## RPL10 (Large ribosomal subunit protein uL16), Homo sapiens (entries 1 to 288 of 1153)

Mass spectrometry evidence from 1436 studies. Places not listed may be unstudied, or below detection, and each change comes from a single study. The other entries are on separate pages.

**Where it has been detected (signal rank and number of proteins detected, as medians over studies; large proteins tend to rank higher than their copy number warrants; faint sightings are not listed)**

QBI-293 cells; no. 47 of 7000 (1 study)
KM12C cells; no. 60 of 6800 (1 study)
vertebra bone marrow; no. 60 of 5400 (1 study)
MD55A3 cells; no. 72 of 7700 (1 study)
KM12SM cells; no. 81 of 6700 (1 study)
Merkel cell carcinoma xenograft tumor (Homo sapiens with Mus musculus); no. 110 of 11000 (1 study)
double-positive cells; no. 78 of 5800 (1 study)
skin organoid epidermis; no. 87 of 7100 (1 study)
1321N1 cells; no. 110 of 11000 (1 study)
LS180 cells; no. 110 of 11000 (1 study)
placental villi (Homo sapiens with Zika virus); no. 63 of 3200 (1 study)
telencephalic organoids; no. 88 of 5900 (1 study)
neurons; no. 87 of 5800 (1 study)
pelvis bone marrow; no. 87 of 5500 (1 study)
HEL cells; no. 88 of 5500 (1 study)
trophectoderm-like cells; no. 130 of 8600 (1 study)
rectal cancer; no. 90 of 4000 (1 study)
placental villi; no. 81 of 3200 (1 study)
brain endothelial cells; no. 140 of 8500 (1 study)
LPS141 cells; no. 120 of 6600 (1 study)
HMEC-1 cells; no. 89 of 3300 (1 study)
SK-N-BE(2)-C cells; no. 110 of 4700 (1 study)
NCI-H2030 cells; no. 120 of 5600 (2 studies, 89 to 150)
kidney endothelial cells; no. 150 of 8500 (1 study)
limbal epithelial stem cells; no. 100 of 4100 (1 study)
aortic endothelial cells; no. 160 of 8600 (1 study)
VL-17A cells; no. 130 of 6100 (1 study)
SK-MEL-2 cells; no. 140 of 6600 (1 study)
endothelial colony forming cells; no. 160 of 8300 (1 study)
HD-MB03 cells; no. 120 of 4300 (2 studies, 98 to 130)
EGI-1 cells; no. 140 of 5800 (1 study)
lung endothelial cells; no. 170 of 8500 (1 study)
H1792 cells; no. 99 of 2900 (1 study)
skull bone marrow; no. 120 of 4300 (1 study)
H9 embryonic stem cells; no. 130 of 4600 (1 study)
A375R cells; no. 140 of 5600 (1 study)
SK-MEL-28 cells; no. 160 of 7000 (2 studies, 160 to 170)
liver endothelial cells; no. 180 of 8400 (1 study)
blood outgrowth endothelial cells; no. 180 of 8300 (1 study)
bronchial epithelial cells; no. 150 of 5500 (1 study)
OV81.2 cells; no. 170 of 7200 (1 study)
HAP1 cells; no. 180 of 7100 (10 studies, middle half 120 to 310)
CD34+ hematopoietic stem/progenitor cells; no. 180 of 7000 (1 study)
cardiac endothelial cells; no. 200 of 8400 (1 study)
Huh7 xenograft tumor (Homo sapiens with Mus musculus); no. 140 of 4400 (1 study)
JSQ-3 cells; no. 130 of 3300 (1 study)
SCC61 cells; no. 130 of 3300 (1 study)
bronchial epithelial cells (Homo sapiens with Severe acute respiratory syndrome coronavirus 2); no. 160 of 5400 (1 study)
Ewing sarcoma cells; no. 190 of 7300 (1 study)
Ramos cells; no. 150 of 4300 (4 studies, 91 to 150)
Huh7 cells (Homo sapiens with Zika virus); no. 97 of 1800 (1 study)
adipose-derived stem cells; no. 130 of 3100 (1 study)
lymphoma cell lines; no. 220 of 9100 (1 study)
A549 cells (Homo sapiens with Influenza A virus); no. 200 of 7100 (4 studies, 120 to 630)
BJ-5ta cells; no. 190 of 6400 (1 study)
CD8+ CAR-T cells; no. 200 of 6400 (1 study)
JeKo-1 cells; no. 180 of 5500 (1 study)
hematopoietic stem cells; no. 140 of 3500 (1 study)
MEG-01 cells; no. 210 of 7300 (2 studies, 190 to 240)
low-grade serous ovarian carcinoma cell lines; no. 180 of 5500 (1 study)
peripheral blood AML blasts; no. 180 of 5500 (1 study)
ventricular zone; no. 130 of 2600 (1 study)
SK-MEL-239 cells; no. 170 of 4700 (1 study)
Flp-In 293 cells; no. 220 of 7700 (1 study)
A2780 cells; no. 220 of 7300 (3 studies, 200 to 230)
imBMEP-A cells; no. 150 of 3500 (1 study)
ES-2 cells; no. 180 of 4800 (1 study)
WM239A cells; no. 220 of 7200 (1 study)
microglia; no. 220 of 7200 (1 study)
SCC-25 cells; no. 150 of 3300 (1 study)
pluripotent stem cells; no. 200 of 5600 (1 study)
bronchial epithelial cells (Homo sapiens with Severe acute respiratory syndrome-related coronavirus); no. 200 of 5400 (1 study)
A375 cells; no. 200 of 5600 (16 studies, middle half 180 to 370)
T-REx-293 cells; no. 230 of 7100 (2 studies, 200 to 260)
mobilized peripheral blood CD34+ cells; no. 250 of 8300 (1 study)
BE(2)-C cells; no. 200 of 5400 (2 studies, 150 to 260)
lung adenocarcinoma cells; no. 210 of 5600 (3 studies, 180 to 540)
RD cells; no. 240 of 7700 (2 studies, 230 to 260)
HT-1080 cells; no. 200 of 5000 (5 studies, 170 to 1100)
endometrial organoids; no. 92 of 1100 (1 study)
H460 cells; no. 200 of 4800 (2 studies, 120 to 280)
neural progenitor cells; no. 230 of 6500 (4 studies, 110 to 440)
SQ20B cells; no. 160 of 3200 (1 study)
MCF10A cells; no. 210 of 5600 (9 studies, middle half 180 to 320)
H4 neuroglioma cells; no. 170 of 3500 (1 study)
SK-HEP-1 cells; no. 170 of 3600 (1 study)
KMS-34 cells; no. 200 of 4700 (1 study)
pancreas; no. 170 of 3600 (6 studies, 100 to 2000)
MV4-11 cells; no. 230 of 6300 (6 studies, 130 to 360)
induced pluripotent stem cells; no. 240 of 7000 (20 studies, middle half 110 to 470)
fibroblasts (Homo sapiens with human cytomegalovirus); no. 240 of 6600 (1 study)
OCI cells; no. 160 of 2900 (1 study)
SupT1 cells; no. 140 of 2300 (1 study)
LP-1 cells; no. 270 of 8100 (1 study)
naive T cells; no. 220 of 5400 (1 study)
AML cells; no. 230 of 5800 (4 studies, 160 to 780)
cortical plate; no. 160 of 2600 (1 study)
OPM-2 cells; no. 280 of 8100 (1 study)
HFF-1 cells; no. 200 of 4000 (3 studies, 41 to 520)
MelJuSo cells; no. 220 of 5000 (2 studies, 190 to 250)
HSC-6 cells; no. 180 of 3200 (1 study)
iPSC-derived cardiac cells; no. 260 of 6800 (1 study)
HFF-1 cells (Homo sapiens with Monkeypox virus); no. 170 of 3000 (1 study)
gingival fibroblasts (Homo sapiens with Human alphaherpesvirus 1); no. 220 of 5200 (1 study)
luminal progenitor cells; no. 240 of 5800 (1 study)
BEAS-2B cells; no. 220 of 5100 (2 studies, 100 to 350)
OVCAR-3 cells; no. 270 of 7300 (3 studies, 200 to 310)
OCI-AML2 cells; no. 230 of 5200 (2 studies, 170 to 280)
NCI-H1650 cells; no. 180 of 3300 (1 study)
MRC-5 cells (Homo sapiens with Simian adenovirus Y25 with Severe acute respiratory syndrome coronavirus 2); no. 240 of 5900 (1 study)
leukemic stem/progenitor cells; no. 280 of 7800 (1 study)
ARPE-19 cells; no. 260 of 6600 (2 studies, 140 to 370)
OCI-AML3 cells; no. 210 of 4300 (3 studies, 170 to 340)
HT-29 cells; no. 270 of 7100 (6 studies, 130 to 980)
IGROV1 cells; no. 230 of 5200 (1 study)
Huh7 cells (Homo sapiens with Dengue virus); no. 140 of 1800 (1 study)
RKO cells; no. 230 of 5200 (7 studies, 140 to 1200)
skin tumor; no. 260 of 6500 (1 study)
OECM-1 cells; no. 260 of 6700 (1 study)
AC16 cells; no. 260 of 6500 (2 studies, 170 to 350)
HEL92.1.7 cells; no. 250 of 5800 (1 study)
LUHMES cells; no. 220 of 4700 (2 studies, 210 to 240)
OV231 cells; no. 280 of 7200 (1 study)
KM12 cells; no. 240 of 5500 (2 studies, 130 to 360)
U-87 MG cells; no. 240 of 5200 (4 studies, 200 to 890)
293T cells (Homo sapiens with Severe acute respiratory syndrome coronavirus 2); no. 290 of 7600 (1 study)
valve interstitial cells; no. 290 of 7600 (1 study)
gastric cancer cell lines; no. 290 of 7500 (1 study)
293T cells; no. 250 of 5400 (2 studies, 170 to 330)
ERα-CALUX cells; no. 230 of 4700 (1 study)
SUIT-2 cells; no. 170 of 2500 (1 study)
AML blasts; no. 260 of 5800 (2 studies, 240 to 270)
A549 cells (Homo sapiens with Human adenovirus C serotype 5); no. 260 of 5600 (1 study)
colon cancer cells; no. 270 of 6100 (1 study)
HEK293 cells; no. 250 of 5400 (45 studies, middle half 190 to 400)
NIH:OVCAR-3 cells; no. 240 of 4900 (1 study)
SU-DIPGXIII cells; no. 180 of 2600 (1 study)
A549-ACE2 cells (Homo sapiens with Severe acute respiratory syndrome-related coronavirus); no. 260 of 5700 (1 study)
SIG-M5 cells; no. 260 of 5800 (1 study)
DKFZ-BT40 cells; no. 260 of 5600 (1 study)
ChiPS4 cells; no. 220 of 3900 (1 study)
triple-negative breast cancer cells; no. 170 of 2300 (1 study)
SK-N-BE(2) cells; no. 290 of 6800 (2 studies, 220 to 360)
embryonic stem cells; no. 300 of 7200 (5 studies, 140 to 550)
Huh7 cells; no. 290 of 6900 (13 studies, middle half 280 to 440)
LS174T cells; no. 240 of 4700 (2 studies, 230 to 260)
K029A cells; no. 290 of 6600 (1 study)
A549 cells (Homo sapiens with Influenza B virus); no. 260 of 5300 (1 study)
urothelial cells (Homo sapiens with BK polyomavirus); no. 310 of 7500 (1 study)
U937 cells; no. 260 of 5400 (6 studies, 140 to 980)
A549-ACE2 cells (Homo sapiens with Severe acute respiratory syndrome coronavirus 2); no. 270 of 5700 (3 studies, 250 to 1000)
H4 cells; no. 260 of 5100 (1 study)
HFFF-TERT fibroblasts (Homo sapiens with human cytomegalovirus); no. 280 of 5800 (1 study)
articular chondrocytes; no. 230 of 4000 (2 studies, 120 to 340)
CD4+ CAR-T cells; no. 260 of 5100 (1 study)
MRC-5 cells; no. 250 of 4700 (2 studies, 200 to 300)
KG-1 cells; no. 290 of 6000 (1 study)
CD34+ bone marrow cells; no. 240 of 4100 (1 study)
MOLM-13 cells; no. 260 of 4800 (4 studies, 130 to 350)
HEK293 Flp-In cells; no. 340 of 8400 (1 study)
exocrine pancreas; no. 280 of 5800 (2 studies, 260 to 300)
KBM-7 cells; no. 320 of 7500 (1 study)
SW620 cells; no. 260 of 5000 (6 studies, 74 to 630)
embryo; no. 130 of 1200 (1 study)
iPSC-derived astrocytes; no. 310 of 6800 (4 studies, 230 to 360)
HMy2.C1R cells; no. 330 of 7700 (1 study)
bone marrow mesenchymal progenitor cells; no. 220 of 3500 (1 study)
A549 cells (Homo sapiens with Severe acute respiratory syndrome coronavirus 2); no. 240 of 4100 (4 studies, 97 to 320)
HEK293T cells; no. 270 of 5200 (47 studies, middle half 200 to 420)
COR-L24 cells; no. 350 of 8500 (1 study)
DLD-1 cells; no. 240 of 4200 (8 studies, middle half 230 to 320)
SD-1 cells; no. 280 of 5700 (1 study)
OKF6/TERT1 cells; no. 240 of 4100 (1 study)
jejunal enteroids; no. 310 of 6700 (1 study)
Huh7 cells (Homo sapiens with Poliovirus); no. 160 of 1800 (1 study)
A549-ACE2 cells; no. 290 of 5700 (3 studies, 260 to 1000)
LN-18 cells; no. 180 of 2300 (1 study)
HBEC3-KT cells; no. 260 of 4600 (1 study)
HPNE cells; no. 270 of 4900 (1 study)
infected red blood cells (Plasmodium falciparum with Homo sapiens); no. 170 of 1900 (1 study)
activated CD4+ T cells; no. 230 of 3400 (1 study)
WM-266-4 cells; no. 190 of 2500 (1 study)
SH-SY5Y cells; no. 330 of 7100 (15 studies, middle half 250 to 470)
iPSC-derived cardiomyocyte differentiation culture; no. 260 of 4400 (1 study)
PC-3 and PC-3M cells; no. 200 of 2600 (1 study)
H1944 cells; no. 200 of 2700 (1 study)
H226 cells; no. 220 of 3100 (1 study)
urothelial cells; no. 340 of 7500 (1 study)
U1 cells (Homo sapiens with Human immunodeficiency virus 1); no. 320 of 6400 (1 study)
THP-1 cells; no. 270 of 4600 (16 studies, middle half 250 to 430)
umbilical vein endothelial cells; no. 290 of 5400 (5 studies, 190 to 530)
A549 cells; no. 310 of 6100 (28 studies, middle half 160 to 410)
K562 cells; no. 300 of 5900 (23 studies, middle half 170 to 390)
hTERT RPE-1 cells; no. 350 of 7800 (2 studies, 160 to 540)
fibroblasts (Homo sapiens with Murine respirovirus); no. 340 of 7300 (1 study)
mesenchymal stem cells; no. 270 of 4800 (4 studies, 140 to 660)
induced regulatory T cells; no. 230 of 3500 (1 study)
TIG-3 cells; no. 320 of 6700 (1 study)
Panc-1 cells; no. 300 of 5900 (7 studies, 200 to 690)
neural stem cell spheroids; no. 200 of 2600 (1 study)
MM.1S cells; no. 290 of 5400 (7 studies, 240 to 450)
organotypic epidermis; no. 330 of 6700 (1 study)
UT-7 cells; no. 310 of 5900 (1 study)
OCI-AML5 cells; no. 310 of 5900 (1 study)
Calu-3 cells (Homo sapiens with Severe acute respiratory syndrome coronavirus 2); no. 350 of 7400 (4 studies, 210 to 810)
Expi293F cells; no. 240 of 3400 (1 study)
PLB-985 cells; no. 320 of 5900 (1 study)
pancreatic stellate cells; no. 270 of 4200 (1 study)
induced hepatocytes; no. 320 of 5900 (1 study)
metastatic pancreatic ductal adenocarcinoma tumor; no. 340 of 7000 (1 study)
HPDE cells; no. 210 of 2500 (1 study)
451Lu cells; no. 260 of 4000 (1 study)
Burkitt lymphoma tumor; no. 290 of 4900 (1 study)
MIA PaCa-2 cells; no. 300 of 5200 (12 studies, middle half 210 to 450)
RPE1 cells; no. 230 of 3000 (6 studies, 98 to 320)
melanoma; no. 360 of 7300 (3 studies, 350 to 720)
143B cells; no. 280 of 4500 (1 study)
skin fibroblasts; no. 280 of 4400 (7 studies, 110 to 1100)
SW480 cells; no. 340 of 6700 (8 studies, middle half 230 to 460)
nasal epithelium ALI culture (Homo sapiens with Severe acute respiratory syndrome coronavirus 2); no. 270 of 4300 (1 study)
OE33 cells; no. 280 of 4600 (2 studies, 160 to 410)
brainstem organoids; no. 230 of 3000 (1 study)
vertebra; no. 320 of 5700 (1 study)
KM12L4a cells; no. 320 of 5600 (1 study)
Jurkat cells; no. 310 of 5400 (16 studies, middle half 250 to 360)
HCT116 cells; no. 320 of 5600 (30 studies, middle half 200 to 410)
HaCaT cells; no. 190 of 2100 (9 studies, middle half 110 to 390)
EOL-1 cells; no. 320 of 5900 (1 study)
MDA-MB-468 cells; no. 330 of 6200 (4 studies, 220 to 590)
H1688 cells; no. 200 of 2200 (1 study)
pelvis; no. 310 of 5400 (1 study)
mesangial cells; no. 350 of 6800 (1 study)
nasal epithelium ALI culture; no. 280 of 4300 (1 study)
myoblasts (Homo sapiens with Zika virus); no. 250 of 3300 (1 study)
T-ALL cells; no. 300 of 4800 (2 studies, 180 to 420)
hESC-derived organoids; no. 370 of 7200 (1 study)
memory T cells; no. 320 of 5500 (1 study)
prostate cancer cells; no. 370 of 7100 (3 studies, 250 to 930)
2102Ep cells; no. 250 of 3200 (1 study)
SW48 cells; no. 250 of 3400 (1 study)
RCC4 cells; no. 350 of 6300 (1 study)
H1299 cells; no. 370 of 7300 (3 studies, 210 to 390)
HCCLM3 cells; no. 340 of 5800 (1 study)
HK-2 cells; no. 300 of 4600 (2 studies, 110 to 490)
T2 cells; no. 300 of 4700 (1 study)
OVSAHO cells; no. 310 of 5000 (1 study)
NCI-H660 cells; no. 440 of 9500 (1 study)
EA.hy926 cells; no. 400 of 7900 (2 studies, 340 to 450)
AsPC-1 cells; no. 290 of 4000 (3 studies, 120 to 310)
intermediate monocytes; no. 290 of 4100 (1 study)
Calu-3 cells; no. 390 of 7400 (2 studies, 300 to 490)
MM6 cells; no. 350 of 5900 (1 study)
SU.86.86 cells; no. 410 of 7900 (1 study)
aortic smooth muscle cells; no. 330 of 5300 (1 study)
brain organoids (Homo sapiens with Oropouche virus); no. 330 of 5200 (1 study)
CD3+ T cells; no. 260 of 3100 (1 study)
IMR-90 cells; no. 400 of 7500 (1 study)
PSN1 cells; no. 440 of 8900 (1 study)
SK-MEL-147 cells; no. 410 of 8000 (1 study)
peripheral blood leukemia cells; no. 350 of 5600 (3 studies, 200 to 370)
bone marrow plasma cells; no. 290 of 3900 (1 study)
ovarian tumor; no. 400 of 7300 (3 studies, 270 to 440)
A431 cells; no. 360 of 6200 (4 studies, 140 to 750)
renal proximal tubular epithelial cells (Homo sapiens with BK polyomavirus); no. 400 of 7500 (1 study)
NB4 cells; no. 360 of 6000 (1 study)
mature scar; no. 180 of 1400 (1 study)
SKM-1 cells; no. 360 of 6000 (1 study)
MDA-MB-231 cells; no. 320 of 4700 (32 studies, middle half 220 to 450)
NT2-D1 cells; no. 330 of 4800 (1 study)
HepG2 cells; no. 350 of 5600 (21 studies, middle half 250 to 570)
cancer-associated fibroblasts; no. 380 of 6700 (2 studies, 340 to 430)
fibroblasts (Homo sapiens with Human betaherpesvirus 5); no. 390 of 6900 (1 study)
HL-60 cells; no. 290 of 3800 (5 studies, 200 to 320)
H441 cells; no. 410 of 7600 (3 studies, 350 to 720)
Ishikawa cells; no. 350 of 5400 (2 studies, 180 to 510)
iPSC-derived astrocytes (Homo sapiens with JC polyomavirus); no. 410 of 7600 (1 study)
maternal-fetal contact region; no. 170 of 1200 (1 study)
KURAMOCHI cells; no. 340 of 5100 (1 study)
HFFF2 cells (Homo sapiens with Human betaherpesvirus 5); no. 390 of 6800 (1 study)
monocytes (Homo sapiens with Zika virus); no. 260 of 2800 (1 study)
prostate cancer organoids; no. 400 of 7100 (1 study)
BLM cells; no. 420 of 7700 (1 study)
Caco-2 cells; no. 320 of 4500 (7 studies, 160 to 900)
iPSC-derived cardiomyocytes; no. 370 of 6000 (7 studies, 130 to 640)
renal proximal tubular epithelial cells; no. 420 of 7500 (1 study)
dermal fibroblasts; no. 370 of 5700 (9 studies, middle half 160 to 810)
Huh7 cells (Homo sapiens with Severe acute respiratory syndrome coronavirus 2); no. 380 of 5900 (2 studies, 350 to 400)
OE19 cells; no. 280 of 3200 (1 study)